== 3'(2'),5'-bisphosphate nucleotidase CysQ (cysQ) in Pseudomonas aeruginosa ==

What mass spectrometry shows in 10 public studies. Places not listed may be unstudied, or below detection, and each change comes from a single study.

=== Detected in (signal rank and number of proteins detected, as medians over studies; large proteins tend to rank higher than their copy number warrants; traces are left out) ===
• cultured cells (Pseudomonas aeruginosa with Pseudomonas phage phiKZ): rank 1700 of 3300 (1 study)
• cultured cells: rank 1600 of 3100 (10 studies, middle half 1300 to 1800)

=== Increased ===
• oxaborole-resistant mutant 10 vs wild type, in Pseudomonas aeruginosa cultured in LB medium to early stationary phase: 1.7× (n=4)
• nutrient-replete growth vs 48 h nitrogen starvation, in Pseudomonas aeruginosa UCBPP-PA14 cells in MOPS minimal medium: 1.6× (n=4)
• 10 µM D3 vs DMSO, in Pseudomonas aeruginosa PAO1 cells: 1.6× (n=4)